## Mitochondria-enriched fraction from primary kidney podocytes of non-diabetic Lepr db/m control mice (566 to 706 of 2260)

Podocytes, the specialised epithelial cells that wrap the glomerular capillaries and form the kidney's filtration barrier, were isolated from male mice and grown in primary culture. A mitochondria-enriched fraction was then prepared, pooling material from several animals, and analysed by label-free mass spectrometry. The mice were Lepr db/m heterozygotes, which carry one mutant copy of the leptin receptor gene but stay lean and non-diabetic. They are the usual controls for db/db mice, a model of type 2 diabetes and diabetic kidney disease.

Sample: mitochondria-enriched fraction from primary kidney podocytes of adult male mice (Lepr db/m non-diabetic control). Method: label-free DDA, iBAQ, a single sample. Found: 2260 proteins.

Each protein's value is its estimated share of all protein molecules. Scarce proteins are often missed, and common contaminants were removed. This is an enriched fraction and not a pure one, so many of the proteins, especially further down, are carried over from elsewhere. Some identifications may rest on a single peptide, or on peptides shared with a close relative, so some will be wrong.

{"rank": 566, "symbol": "Rps4x", "accession": "P62702", "name": "Small ribosomal subunit protein eS4", "amount (ppm)": 99, "annotated_in": "cytoplasm and nucleus"}
{"rank": 567, "symbol": "Gstp1", "accession": "P19157", "name": "Glutathione S-transferase P 1", "amount (ppm)": 99, "annotated_in": "cytoplasm and mitochondrion"}
{"rank": 568, "symbol": "Rtn3", "accession": "Q9ES97", "name": "Reticulon-3", "amount (ppm)": 99, "annotated_in": "endoplasmic reticulum and Golgi"}
{"rank": 569, "symbol": "Scin", "accession": "Q60604", "name": "Scinderin", "amount (ppm)": 99, "annotated_in": "cytoplasm and cytoskeleton"}
{"rank": 570, "symbol": "Myo6", "accession": "Q64331", "name": "Unconventional myosin-VI", "amount (ppm)": 98, "annotated_in": "Golgi and nucleus"}
{"rank": 571, "symbol": "Mrpl18", "accession": "Q9CQL5", "name": "Large ribosomal subunit protein uL18m", "amount (ppm)": 98, "annotated_in": "mitochondrion"}
{"rank": 572, "symbol": "Aldh7a1", "accession": "Q9DBF1", "name": "Alpha-aminoadipic semialdehyde dehydrogenase", "amount (ppm)": 98, "annotated_in": "cytoplasm and cytosol"}
{"rank": 573, "symbol": "Pipox", "accession": "Q9D826", "name": "Peroxisomal sarcosine oxidase", "amount (ppm)": 98, "annotated_in": "peroxisome"}
{"rank": 574, "symbol": "Afg1l", "accession": "Q3V384", "name": "AFG1-like ATPase", "amount (ppm)": 97, "annotated_in": "mitochondrion"}
{"rank": 575, "symbol": "Prkcsh", "accession": "O08795", "name": "Glucosidase 2 subunit beta", "amount (ppm)": 97, "annotated_in": "endoplasmic reticulum"}
{"rank": 576, "symbol": "Anxa5", "accession": "P48036", "name": "Annexin A5", "amount (ppm)": 97, "annotated_in": ""}
{"rank": 577, "symbol": "Lad1", "accession": "P57016", "name": "Ladinin-1", "amount (ppm)": 97, "annotated_in": "secreted and extracellular space"}
{"rank": 578, "symbol": "Eno3", "accession": "P21550", "name": "Beta-enolase", "amount (ppm)": 97, "annotated_in": "cytoplasm"}
{"rank": 579, "symbol": "Vcl", "accession": "Q64727", "name": "Vinculin", "amount (ppm)": 96, "annotated_in": "cell membrane and cell junction"}
{"rank": 580, "symbol": "Gsr", "accession": "P47791", "name": "Glutathione reductase, mitochondrial", "amount (ppm)": 96, "annotated_in": "mitochondrion and cytoplasm"}
{"rank": 581, "symbol": "Nadk2", "accession": "Q8C5H8", "name": "NAD kinase 2, mitochondrial", "amount (ppm)": 96, "annotated_in": "mitochondrion"}
{"rank": 582, "symbol": "Tmem65", "accession": "Q4VAE3", "name": "Transmembrane protein 65", "amount (ppm)": 96, "annotated_in": "cell membrane and mitochondrion"}
{"rank": 583, "symbol": "Akr1b10", "accession": 67861, "name": "aldo-keto reductase family 1, member B10 (aldose reductase)", "amount (ppm)": 95, "annotated_in": ""}
{"rank": 584, "symbol": "Aldob", "accession": "Q91Y97", "name": "Fructose-bisphosphate aldolase B", "amount (ppm)": 95, "annotated_in": "cytoplasm and cytosol"}
{"rank": 585, "symbol": "Gstm1", "accession": "P10649", "name": "Glutathione S-transferase Mu 1", "amount (ppm)": 95, "annotated_in": "cytoplasm"}
{"rank": 586, "symbol": "Flnb", "accession": "Q80X90", "name": "Filamin-B", "amount (ppm)": 95, "annotated_in": "cytoplasm and cell cortex"}
{"rank": 587, "symbol": "Coq5", "accession": "Q9CXI0", "name": "2-methoxy-6-polyprenyl-1,4-benzoquinol methylase, mitochondrial", "amount (ppm)": 94, "annotated_in": "mitochondrion"}
{"rank": 588, "symbol": "Rsu1", "accession": "Q01730", "name": "Ras suppressor protein 1", "amount (ppm)": 94, "annotated_in": ""}
{"rank": 589, "symbol": "Dpysl2", "accession": "O08553", "name": "Dihydropyrimidinase-related protein 2", "amount (ppm)": 94, "annotated_in": "cytoplasm and cytosol"}
{"rank": 590, "symbol": "Rras2", "accession": "P62071", "name": "Ras-related protein R-Ras2", "amount (ppm)": 93, "annotated_in": "cell membrane and Golgi"}
{"rank": 591, "symbol": "Dnaja3", "accession": "Q99M87", "name": "DnaJ homolog subfamily A member 3, mitochondrial", "amount (ppm)": 93, "annotated_in": "mitochondrion and cytoplasm"}
{"rank": 592, "symbol": "Grhpr", "accession": "Q91Z53", "name": "Glyoxylate reductase/hydroxypyruvate reductase", "amount (ppm)": 93, "annotated_in": ""}
{"rank": 593, "symbol": "Serhl", "accession": "Q9EPB5", "name": "Serine hydrolase-like protein", "amount (ppm)": 93, "annotated_in": "cytoplasm and perinuclear region"}
{"rank": 594, "symbol": "Tpm3", "accession": "P21107", "name": "Tropomyosin alpha-3 chain", "amount (ppm)": 93, "annotated_in": "cytoplasm and cytoskeleton"}
{"rank": 595, "symbol": "Vapa", "accession": "Q9WV55", "name": "Vesicle-associated membrane protein-associated protein A", "amount (ppm)": 92, "annotated_in": "endoplasmic reticulum and cell membrane"}
{"rank": 596, "symbol": "Slc25a42", "accession": "Q8R0Y8", "name": "Mitochondrial coenzyme A transporter SLC25A42", "amount (ppm)": 91, "annotated_in": "mitochondrion"}
{"rank": 597, "symbol": 235072, "accession": 235072, "name": "septin 7", "amount (ppm)": 90, "annotated_in": ""}
{"rank": 598, "symbol": "Cbr1", "accession": "P48758", "name": "Carbonyl reductase [NADPH] 1", "amount (ppm)": 90, "annotated_in": "cytoplasm"}
{"rank": 599, "symbol": "Acox3", "accession": "Q9EPL9", "name": "Peroxisomal acyl-coenzyme A oxidase 3", "amount (ppm)": 90, "annotated_in": "peroxisome"}
{"rank": 600, "symbol": "Lypla1", "accession": "P97823", "name": "Acyl-protein thioesterase 1", "amount (ppm)": 89, "annotated_in": "cytoplasm and cell membrane"}
{"rank": 601, "symbol": "Coq7", "accession": "P97478", "name": "NADPH-dependent 3-demethoxyubiquinone 3-hydroxylase, mitochondrial", "amount (ppm)": 89, "annotated_in": "mitochondrion"}
{"rank": 602, "symbol": "Sfxn5", "accession": "Q925N0", "name": "Sideroflexin-5", "amount (ppm)": 89, "annotated_in": "mitochondrion"}
{"rank": 603, "symbol": "Clic1", "accession": "Q9Z1Q5", "name": "Chloride intracellular channel protein 1", "amount (ppm)": 89, "annotated_in": "nucleus and cytoplasm"}
{"rank": 604, "symbol": "Rps3a1", "accession": 20091, "name": "ribosomal protein S3A1", "amount (ppm)": 89, "annotated_in": ""}
{"rank": 605, "symbol": "Taco1", "accession": "Q8K0Z7", "name": "Translational activator of cytochrome c oxidase 1", "amount (ppm)": 88, "annotated_in": "mitochondrion"}
{"rank": 606, "symbol": "Rpl17", "accession": "Q9CPR4", "name": "Large ribosomal subunit protein uL22", "amount (ppm)": 88, "annotated_in": "cytoplasm"}
{"rank": 607, "symbol": "Mrps23", "accession": "Q8VE22", "name": "Small ribosomal subunit protein mS23", "amount (ppm)": 87, "annotated_in": "mitochondrion"}
{"rank": 608, "symbol": "Mettl7a1", "accession": 70152, "name": "methyltransferase like 7A1", "amount (ppm)": 86, "annotated_in": ""}
{"rank": 609, "symbol": "Tomm70a", "accession": 28185, "name": "translocase of outer mitochondrial membrane 70 homolog A (yeast)", "amount (ppm)": 86, "annotated_in": ""}
{"rank": 610, "symbol": "Timm50", "accession": "Q9D880", "name": "Mitochondrial import inner membrane translocase subunit TIM50", "amount (ppm)": 85, "annotated_in": "mitochondrion"}
{"rank": 611, "symbol": "Hoga1", "accession": "Q9DCU9", "name": "4-hydroxy-2-oxoglutarate aldolase, mitochondrial", "amount (ppm)": 85, "annotated_in": "mitochondrion"}
{"rank": 612, "symbol": "Tagln2", "accession": "Q9WVA4", "name": "Transgelin-2", "amount (ppm)": 85, "annotated_in": ""}
{"rank": 613, "symbol": "Adck1", "accession": "Q9D0L4", "name": "AarF domain-containing protein kinase 1", "amount (ppm)": 85, "annotated_in": "mitochondrion"}
{"rank": 614, "symbol": "Ganab", "accession": "Q8BHN3", "name": "Neutral alpha-glucosidase AB", "amount (ppm)": 84, "annotated_in": "endoplasmic reticulum and Golgi"}
{"rank": 615, "symbol": "Abhd14b", "accession": "Q8VCR7", "name": "Putative protein-lysine deacylase ABHD14B", "amount (ppm)": 83, "annotated_in": "cytoplasm and nucleus"}
{"rank": 616, "symbol": "Nphs1", "accession": "Q9QZS7", "name": "Nephrin", "amount (ppm)": 83, "annotated_in": "cell membrane"}
{"rank": 617, "symbol": "Ces1d", "accession": "Q8VCT4", "name": "Carboxylesterase 1D", "amount (ppm)": 83, "annotated_in": "endoplasmic reticulum and cytoplasm"}
{"rank": 618, "symbol": "Rpl31", "accession": "P62900", "name": "Large ribosomal subunit protein eL31", "amount (ppm)": 83, "annotated_in": "cytoplasm"}
{"rank": 619, "symbol": 18000, "accession": 18000, "name": "septin 2", "amount (ppm)": 83, "annotated_in": ""}
{"rank": 620, "symbol": "Erlin2", "accession": "Q8BFZ9", "name": "Erlin-2", "amount (ppm)": 82, "annotated_in": "endoplasmic reticulum"}
{"rank": 621, "symbol": "Fdxr", "accession": "Q61578", "name": "NADPH:adrenodoxin oxidoreductase, mitochondrial", "amount (ppm)": 82, "annotated_in": "mitochondrion"}
{"rank": 622, "symbol": "Ak4", "accession": "Q9WUR9", "name": "Adenylate kinase 4, mitochondrial", "amount (ppm)": 82, "annotated_in": "mitochondrion"}
{"rank": 623, "symbol": "Acp6", "accession": "Q8BP40", "name": "Lysophosphatidic acid phosphatase type 6", "amount (ppm)": 82, "annotated_in": "mitochondrion"}
{"rank": 624, "symbol": "Rpl3", "accession": "P27659", "name": "Large ribosomal subunit protein uL3", "amount (ppm)": 82, "annotated_in": "nucleus and nucleolus"}
{"rank": 625, "symbol": "Aldh1l1", "accession": "Q8R0Y6", "name": "Cytosolic 10-formyltetrahydrofolate dehydrogenase", "amount (ppm)": 81, "annotated_in": "cytoplasm and cytosol"}
{"rank": 626, "symbol": "Rps7", "accession": "P62082", "name": "Small ribosomal subunit protein eS7", "amount (ppm)": 81, "annotated_in": "cytoplasm and cytoskeleton"}
{"rank": 627, "symbol": "Lman1", "accession": "Q9D0F3", "name": "Protein ERGIC-53", "amount (ppm)": 80, "annotated_in": "endoplasmic reticulum and Golgi"}
{"rank": 628, "symbol": "Esd", "accession": "Q9R0P3", "name": "S-formylglutathione hydrolase", "amount (ppm)": 80, "annotated_in": "cytoplasm and cytoplasmic vesicle"}
{"rank": 629, "symbol": "Rab8a", "accession": "P55258", "name": "Ras-related protein Rab-8A", "amount (ppm)": 80, "annotated_in": "cell membrane and Golgi"}
{"rank": 630, "symbol": "Il19", "accession": "Q8CJ70", "name": "Interleukin-19", "amount (ppm)": 80, "annotated_in": "secreted"}
{"rank": 631, "symbol": "Serpinh1", "accession": "P19324", "name": "Serpin H1", "amount (ppm)": 80, "annotated_in": "endoplasmic reticulum"}
{"rank": 632, "symbol": "Rpl35", "accession": "Q6ZWV7", "name": "Large ribosomal subunit protein uL29", "amount (ppm)": 80, "annotated_in": "cytoplasm"}
{"rank": 633, "symbol": "Rps23", "accession": "P62267", "name": "Small ribosomal subunit protein uS12", "amount (ppm)": 80, "annotated_in": "cytoplasm and cytosol"}
{"rank": 634, "symbol": "Cnn3", "accession": "Q9DAW9", "name": "Calponin-3", "amount (ppm)": 79, "annotated_in": ""}
{"rank": 635, "symbol": "Spr", "accession": "Q64105", "name": "Sepiapterin reductase", "amount (ppm)": 79, "annotated_in": "cytoplasm"}
{"rank": 636, "symbol": "Tst", "accession": "P52196", "name": "Thiosulfate sulfurtransferase", "amount (ppm)": 79, "annotated_in": "mitochondrion"}
{"rank": 637, "symbol": "Dmac1", "accession": "Q9CQ00", "name": "Distal membrane-arm assembly complex protein 1", "amount (ppm)": 79, "annotated_in": "mitochondrion"}
{"rank": 638, "symbol": "Iscu", "accession": "Q9D7P6", "name": "Iron-sulfur cluster assembly enzyme ISCU", "amount (ppm)": 79, "annotated_in": "mitochondrion"}
{"rank": 639, "symbol": "Iqcf3", "accession": "Q9D498", "name": "IQ domain-containing protein F3", "amount (ppm)": 79, "annotated_in": ""}
{"rank": 640, "symbol": "Pitrm1", "accession": "Q8K411", "name": "Presequence protease, mitochondrial", "amount (ppm)": 78, "annotated_in": "mitochondrion"}
{"rank": 641, "symbol": "Lactb2", "accession": "Q99KR3", "name": "Endoribonuclease LACTB2", "amount (ppm)": 78, "annotated_in": "mitochondrion"}
{"rank": 642, "symbol": "Acsm1", "accession": "Q91VA0", "name": "Acyl-coenzyme A synthetase ACSM1, mitochondrial", "amount (ppm)": 77, "annotated_in": "mitochondrion"}
{"rank": 643, "symbol": "Cyb5a", "accession": "P56395", "name": "Cytochrome b5", "amount (ppm)": 77, "annotated_in": "endoplasmic reticulum and microsome membrane"}
{"rank": 644, "symbol": "Ubb", "accession": "P0CG49", "name": "Polyubiquitin-B", "amount (ppm)": 77, "annotated_in": "cytoplasm and nucleus"}
{"rank": 645, "symbol": "Sirt5", "accession": "Q8K2C6", "name": "NAD-dependent protein deacylase sirtuin-5, mitochondrial", "amount (ppm)": 77, "annotated_in": "mitochondrion and cytoplasm"}
{"rank": 646, "symbol": "Rps13", "accession": "P62301", "name": "Small ribosomal subunit protein uS15", "amount (ppm)": 77, "annotated_in": "cytoplasm and nucleus"}
{"rank": 647, "symbol": "Mthfsl", "accession": 100039707, "name": "5, 10-methenyltetrahydrofolate synthetase-like", "amount (ppm)": 77, "annotated_in": ""}
{"rank": 648, "symbol": "Itga3", "accession": "Q62470", "name": "Integrin alpha-3", "amount (ppm)": 76, "annotated_in": "cell membrane and cell projection"}
{"rank": 649, "symbol": "Ilk", "accession": "O55222", "name": "Scaffold protein ILK", "amount (ppm)": 76, "annotated_in": "cell junction and focal adhesion"}
{"rank": 650, "symbol": "Rps3", "accession": "P62908", "name": "Small ribosomal subunit protein uS3", "amount (ppm)": 76, "annotated_in": "cytoplasm and nucleus"}
{"rank": 651, "symbol": "Gstm2", "accession": "P15626", "name": "Glutathione S-transferase Mu 2", "amount (ppm)": 76, "annotated_in": "cytoplasm"}
{"rank": 652, "symbol": "Rps8", "accession": "P62242", "name": "Small ribosomal subunit protein eS8", "amount (ppm)": 75, "annotated_in": "cytoplasm and membrane"}
{"rank": 653, "symbol": "Gm15501", "accession": 100040298, "name": "ribosomal protein S8 pseudogene", "amount (ppm)": 75, "annotated_in": ""}
{"rank": 654, "symbol": "Capza1", "accession": "P47753", "name": "F-actin-capping protein subunit alpha-1", "amount (ppm)": 75, "annotated_in": "cytoplasm and cytoskeleton"}
{"rank": 655, "symbol": "Bcap31", "accession": "Q61335", "name": "B-cell receptor-associated protein 31", "amount (ppm)": 75, "annotated_in": "endoplasmic reticulum"}
{"rank": 656, "symbol": "Ces1f", "accession": "Q91WU0", "name": "Carboxylesterase 1F", "amount (ppm)": 75, "annotated_in": "lipid droplet and cytoplasm"}
{"rank": 657, "symbol": "Rpl14", "accession": "Q9CR57", "name": "Large ribosomal subunit protein eL14", "amount (ppm)": 75, "annotated_in": "cytoplasm"}
{"rank": 658, "symbol": "Rpl27a", "accession": "P14115", "name": "Large ribosomal subunit protein uL15", "amount (ppm)": 75, "annotated_in": "cytoplasm"}
{"rank": 659, "symbol": "Timm21", "accession": "Q8CCM6", "name": "Mitochondrial import inner membrane translocase subunit Tim21", "amount (ppm)": 75, "annotated_in": "mitochondrion"}
{"rank": 660, "symbol": "Rpl9", "accession": "P51410", "name": "Large ribosomal subunit protein uL6", "amount (ppm)": 74, "annotated_in": "cytoplasm"}
{"rank": 661, "symbol": "Myl6", "accession": "Q60605", "name": "Myosin light polypeptide 6", "amount (ppm)": 74, "annotated_in": ""}
{"rank": 662, "symbol": "ATP8", "accession": 17706, "name": "ATP synthase F0 subunit 8", "amount (ppm)": 74, "annotated_in": ""}
{"rank": 663, "symbol": "Rps16", "accession": "P14131", "name": "Small ribosomal subunit protein uS9", "amount (ppm)": 74, "annotated_in": "cytoplasm and nucleus"}
{"rank": 664, "symbol": "Tln1", "accession": "P26039", "name": "Talin-1", "amount (ppm)": 74, "annotated_in": "cell projection and ruffle membrane"}
{"rank": 665, "symbol": "Ybx1", "accession": "P62960", "name": "Y-box-binding protein 1", "amount (ppm)": 74, "annotated_in": "cytoplasm and nucleus"}
{"rank": 666, "symbol": "Rpl7", "accession": "P14148", "name": "Large ribosomal subunit protein uL30", "amount (ppm)": 74, "annotated_in": "cytoplasm"}
{"rank": 667, "symbol": "Rpl10", "accession": "Q6ZWV3", "name": "Large ribosomal subunit protein uL16", "amount (ppm)": 73, "annotated_in": "cytoplasm"}
{"rank": 668, "symbol": "Dao", "accession": "P18894", "name": "D-amino-acid oxidase", "amount (ppm)": 73, "annotated_in": "peroxisome and cytoplasm"}
{"rank": 669, "symbol": "Acot4", "accession": "Q8BWN8", "name": "Peroxisomal succinyl-coenzyme A thioesterase", "amount (ppm)": 73, "annotated_in": "peroxisome"}
{"rank": 670, "symbol": "Hebp1", "accession": "Q9R257", "name": "Heme-binding protein 1", "amount (ppm)": 73, "annotated_in": "cytoplasm"}
{"rank": 671, "symbol": "Sdhd", "accession": "Q9CXV1", "name": "Succinate dehydrogenase [ubiquinone] cytochrome b small subunit, mitochondrial", "amount (ppm)": 73, "annotated_in": "mitochondrion"}
{"rank": 672, "symbol": "Fabp4", "accession": "P04117", "name": "Fatty acid-binding protein, adipocyte", "amount (ppm)": 72, "annotated_in": "cytoplasm and nucleus"}
{"rank": 673, "symbol": "Rps15a", "accession": "P62245", "name": "Small ribosomal subunit protein uS8", "amount (ppm)": 72, "annotated_in": "cytoplasm and nucleus"}
{"rank": 674, "symbol": "Mlec", "accession": "Q6ZQI3", "name": "Malectin", "amount (ppm)": 72, "annotated_in": "endoplasmic reticulum"}
{"rank": 675, "symbol": "Slc12a3", "accession": "P59158", "name": "Solute carrier family 12 member 3", "amount (ppm)": 72, "annotated_in": "cell membrane and apical cell membrane"}
{"rank": 676, "symbol": "Maoa", "accession": "Q64133", "name": "Amine oxidase [flavin-containing] A", "amount (ppm)": 72, "annotated_in": "mitochondrion"}
{"rank": 677, "symbol": "Mrps33", "accession": "Q9D2R8", "name": "Small ribosomal subunit protein mS33", "amount (ppm)": 71, "annotated_in": "mitochondrion"}
{"rank": 678, "symbol": "Mycn", "accession": "P03966", "name": "N-myc proto-oncogene protein", "amount (ppm)": 71, "annotated_in": "nucleus"}
{"rank": 679, "symbol": "Lyrm4", "accession": "Q8K215", "name": "LYR motif-containing protein 4", "amount (ppm)": 71, "annotated_in": "mitochondrion and nucleus"}
{"rank": 680, "symbol": "Vim", "accession": "P20152", "name": "Vimentin", "amount (ppm)": 71, "annotated_in": "cytoplasm and cytoskeleton"}
{"rank": 681, "symbol": "Rab5b", "accession": "P61021", "name": "Ras-related protein Rab-5B", "amount (ppm)": 70, "annotated_in": "cell membrane and early endosome membrane"}
{"rank": 682, "symbol": "Rps27rt", "accession": 100043813, "name": "ribosomal protein S27, retrogene", "amount (ppm)": 70, "annotated_in": ""}
{"rank": 683, "symbol": "Rps27", "accession": "Q6ZWU9", "name": "Small ribosomal subunit protein eS27", "amount (ppm)": 70, "annotated_in": "cytoplasm and nucleus"}
{"rank": 684, "symbol": "Synj2bp", "accession": "Q9D6K5", "name": "Synaptojanin-2-binding protein", "amount (ppm)": 70, "annotated_in": "mitochondrion and cytoplasm"}
{"rank": 685, "symbol": "Rps9", "accession": "Q6ZWN5", "name": "Small ribosomal subunit protein uS4", "amount (ppm)": 70, "annotated_in": "cytoplasm and nucleus"}
{"rank": 686, "symbol": "Selenbp1", "accession": "P17563", "name": "Methanethiol oxidase", "amount (ppm)": 70, "annotated_in": "nucleus and cytoplasm"}
{"rank": 687, "symbol": "Msra", "accession": "Q9D6Y7", "name": "Mitochondrial peptide methionine sulfoxide reductase", "amount (ppm)": 69, "annotated_in": "mitochondrion and cytoplasm"}
{"rank": 688, "symbol": "Timm17b", "accession": "Q9Z0V7", "name": "Mitochondrial import inner membrane translocase subunit Tim17-B", "amount (ppm)": 69, "annotated_in": "mitochondrion"}
{"rank": 689, "symbol": "C030006K11Rik", "accession": 223665, "name": "RIKEN cDNA C030006K11 gene", "amount (ppm)": 69, "annotated_in": ""}
{"rank": 690, "symbol": "Fam210a", "accession": "Q8BGY7", "name": "Protein FAM210A", "amount (ppm)": 69, "annotated_in": "membrane and mitochondrion"}
{"rank": 691, "symbol": "Endog", "accession": "O08600", "name": "Endonuclease G, mitochondrial", "amount (ppm)": 68, "annotated_in": "mitochondrion"}
{"rank": 692, "symbol": "Ehd4", "accession": "Q9EQP2", "name": "EH domain-containing protein 4", "amount (ppm)": 68, "annotated_in": "early endosome membrane and recycling endosome membrane"}
{"rank": 693, "symbol": "Cmpk1", "accession": "Q9DBP5", "name": "UMP-CMP kinase", "amount (ppm)": 68, "annotated_in": "nucleus and cytoplasm"}
{"rank": 694, "symbol": "Gnai3", "accession": "Q9DC51", "name": "Guanine nucleotide-binding protein G(i) subunit alpha-3", "amount (ppm)": 68, "annotated_in": "cytoplasm and cell membrane"}
{"rank": 695, "symbol": "Iba57", "accession": "Q8CAK1", "name": "Iron-sulfur cluster assembly factor IBA57, mitochondrial", "amount (ppm)": 67, "annotated_in": "mitochondrion"}
{"rank": 696, "symbol": "Smpdl3a", "accession": "P70158", "name": "Cyclic GMP-AMP phosphodiesterase SMPDL3A", "amount (ppm)": 67, "annotated_in": "secreted"}
{"rank": 697, "symbol": "Gnas", "accession": 14683, "name": "GNAS (guanine nucleotide binding protein, alpha stimulating) complex locus", "amount (ppm)": 67, "annotated_in": ""}
{"rank": 698, "symbol": "Kras", "accession": "P32883", "name": "GTPase KRas", "amount (ppm)": 67, "annotated_in": "cell membrane and endomembrane system"}
{"rank": 699, "symbol": "Ugt1a7c", "accession": 394432, "name": "UDP glucuronosyltransferase 1 family, polypeptide A7C", "amount (ppm)": 67, "annotated_in": ""}
{"rank": 700, "symbol": "Rpl8", "accession": "P62918", "name": "Large ribosomal subunit protein uL2", "amount (ppm)": 67, "annotated_in": "cytoplasm"}
{"rank": 701, "symbol": "Rab5a", "accession": "Q9CQD1", "name": "Ras-related protein Rab-5A", "amount (ppm)": 67, "annotated_in": "cell membrane and early endosome membrane"}
{"rank": 702, "symbol": "Rpl11", "accession": "Q9CXW4", "name": "Large ribosomal subunit protein uL5", "amount (ppm)": 67, "annotated_in": "nucleus and nucleolus"}
{"rank": 703, "symbol": "Rps2", "accession": "P25444", "name": "Small ribosomal subunit protein uS5", "amount (ppm)": 66, "annotated_in": "cytoplasm and nucleus"}
{"rank": 704, "symbol": "Fkbp1a", "accession": "P26883", "name": "Peptidyl-prolyl cis-trans isomerase FKBP1A", "amount (ppm)": 66, "annotated_in": "cytoplasm and cytosol"}
{"rank": 705, "symbol": "Cavin2", "accession": "Q63918", "name": "Caveolae-associated protein 2", "amount (ppm)": 66, "annotated_in": "cytoplasm and cytosol"}
{"rank": 706, "symbol": "Gm7429", "accession": 664969, "name": "predicted pseudogene 7429", "amount (ppm)": 66, "annotated_in": ""}